Title: Candida albicans orf19.8264, Ring-infected erythrocyte surface antigen

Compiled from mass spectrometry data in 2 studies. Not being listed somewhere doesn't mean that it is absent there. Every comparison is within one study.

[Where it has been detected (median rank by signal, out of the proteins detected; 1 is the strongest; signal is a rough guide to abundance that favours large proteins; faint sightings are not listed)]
- cultured cells | no. 1700 of 3300 (1 study)
- bone marrow-derived macrophages (Mus musculus with Candida albicans) | no. 3400 of 9300 (1 study)

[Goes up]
- Candida albicans SC5314 cells | Lee medium vs YNB minimal medium | 2.2× (n=4)